Mus musculus Band 4.1-like protein 1 (Epb4.1l1) [A2AUK5]

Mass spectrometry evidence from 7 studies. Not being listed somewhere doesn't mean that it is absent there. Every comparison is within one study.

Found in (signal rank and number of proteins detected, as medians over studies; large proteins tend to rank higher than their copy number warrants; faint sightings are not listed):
ML-1 cells	no. 870 of 7000 (1 study)

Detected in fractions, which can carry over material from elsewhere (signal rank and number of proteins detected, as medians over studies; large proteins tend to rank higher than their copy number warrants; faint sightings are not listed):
MH-S cells, extracellular vesicles	no. 940 of 4300 (1 study)

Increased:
high-fat diet vs normal chow diet [interscapular brown adipose tissue of mice]: 1.3-fold (n=4)

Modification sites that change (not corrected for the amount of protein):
S1457 phosphorylation (E9PV14): high KCl (56 mM, 5 min) vs low KCl (5.6 mM, 5 min) [cultured hippocampal neurons from mouse embryos (DIV21)]: 3.4-fold lower (n=4)
S1459 phosphorylation (E9PV14): high KCl (56 mM, 5 min) vs low KCl (5.6 mM, 5 min) [cultured hippocampal neurons from mouse embryos (DIV21)]: 2-fold lower (n=4)
S407 phosphorylation (E9PV14): high KCl (56 mM, 5 min) vs low KCl (5.6 mM, 5 min) [cultured hippocampal neurons from mouse embryos (DIV21)]: 2.2-fold higher (n=4)
S407 phosphorylation (E9PV14): pilocarpine-induced status epilepticus vs mock treatment, both 4 h after, diazepam given to both [hippocampus of adult male C57BL/6N mice]: 1.3-fold lower (n=4)
S498 phosphorylation (A2AUK8): 32 °C vs 37 °C, both in 350 mOsm/l medium [quiescent primary lung fibroblasts from mice, grown to confluence in culture]: 1.8-fold lower (n=2)
S510 phosphorylation (A2AUK5): 72 h of epiblast-like cell induction vs untreated [mouse embryonic stem cells (E14TG2a) differentiated towards epiblast-like cells]: quantified only in 0 min (n=4)
S544 phosphorylation (A2AUK5): 5 min of epiblast-like cell induction vs untreated [mouse embryonic stem cells (E14TG2a) differentiated towards epiblast-like cells]: 3.8-fold higher (n=4)
S544 phosphorylation (A2AUK5): 30 min of epiblast-like cell induction vs untreated [mouse embryonic stem cells (E14TG2a) differentiated towards epiblast-like cells]: 3-fold higher (n=4)
S544 phosphorylation (A2AUK5): 72 h of epiblast-like cell induction vs untreated [mouse embryonic stem cells (E14TG2a) differentiated towards epiblast-like cells]: 9.3-fold lower (n=4)
S546 phosphorylation (A2AUK5): 72 h of epiblast-like cell induction vs untreated [mouse embryonic stem cells (E14TG2a) differentiated towards epiblast-like cells]: 19-fold lower (n=4)
S60 phosphorylation (E9PV14): high KCl (56 mM, 5 min) vs low KCl (5.6 mM, 5 min) [cultured hippocampal neurons from mouse embryos (DIV21)]: 1.8-fold higher (n=4)
S654 and/or S659 phosphorylation (A2AUK8): 450 mOsm/l medium vs 350 mOsm/l control, both at 37 °C [quiescent primary lung fibroblasts from mice, grown to confluence in culture]: 1.7-fold higher (n=2)
S666 phosphorylation (A2AUK5): 72 h of epiblast-like cell induction vs untreated [mouse embryonic stem cells (E14TG2a) differentiated towards epiblast-like cells]: quantified only in 0 min (n=4)
S677 phosphorylation (A2AUK5): 72 h of epiblast-like cell induction vs untreated [mouse embryonic stem cells (E14TG2a) differentiated towards epiblast-like cells]: 4.8-fold lower (n=4)
S782 phosphorylation (A2AUK5): 72 h of epiblast-like cell induction vs untreated [mouse embryonic stem cells (E14TG2a) differentiated towards epiblast-like cells]: quantified only in 0 min (n=4)
T1362 phosphorylation (E9PV14): high KCl (56 mM, 5 min) vs low KCl (5.6 mM, 5 min) [cultured hippocampal neurons from mouse embryos (DIV21)]: 1.5-fold lower (n=4)
T1418 phosphorylation (E9PV14): pilocarpine-induced status epilepticus vs mock treatment, both 4 h after, diazepam given to both [hippocampus of adult male C57BL/6N mice]: 1.4-fold higher (n=4)
T488 phosphorylation (E9PV14): high KCl (56 mM, 5 min) vs low KCl (5.6 mM, 5 min) [cultured hippocampal neurons from mouse embryos (DIV21)]: 2.2-fold lower (n=4)
T549 phosphorylation (E9PV14): pilocarpine-induced status epilepticus vs mock treatment, both 4 h after, diazepam given to both [hippocampus of adult male C57BL/6N mice]: 1.4-fold lower (n=4)
T550 phosphorylation (A2AUK5): 5 min of epiblast-like cell induction vs untreated [mouse embryonic stem cells (E14TG2a) differentiated towards epiblast-like cells]: 5.7-fold lower (n=4)
T550 phosphorylation (A2AUK5): 72 h of epiblast-like cell induction vs untreated [mouse embryonic stem cells (E14TG2a) differentiated towards epiblast-like cells]: 18-fold lower (n=4)
T78 phosphorylation (A2AUK5): 72 h of epiblast-like cell induction vs untreated [mouse embryonic stem cells (E14TG2a) differentiated towards epiblast-like cells]: quantified only in 0 min (n=4)